Macaca fascicularis CUL2 (Cullin-2)

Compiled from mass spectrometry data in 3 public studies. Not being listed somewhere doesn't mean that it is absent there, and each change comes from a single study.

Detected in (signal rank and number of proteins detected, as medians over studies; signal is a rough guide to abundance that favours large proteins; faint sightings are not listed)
- cerebral cortex	#980 of 5300 (1 study)
- spinal cord	#970 of 5200 (1 study)
- liver	#2600 of 4300 (1 study)

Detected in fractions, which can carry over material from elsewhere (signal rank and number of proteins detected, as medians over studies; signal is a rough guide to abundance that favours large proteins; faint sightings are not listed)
- cerebral cortex, synaptosomes	#2300 of 7900 (1 study)